**SCO1424, Amidohydrolase 3 domain-containing protein in Streptomyces coelicolor**

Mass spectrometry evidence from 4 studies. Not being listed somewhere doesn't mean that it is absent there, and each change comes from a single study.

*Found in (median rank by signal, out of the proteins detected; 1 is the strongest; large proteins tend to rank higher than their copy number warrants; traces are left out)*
* cultured cells: no. 860 of 1800 (3 studies, 540 to 1100)

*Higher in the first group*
* Streptomyces coelicolor colonies grown on SFM agar | strain 2H1I vs wild type | 2.7x (n=3)
* Streptomyces coelicolor colonies grown on SFM agar | strain 9H1A vs wild type | 2.7x (n=3)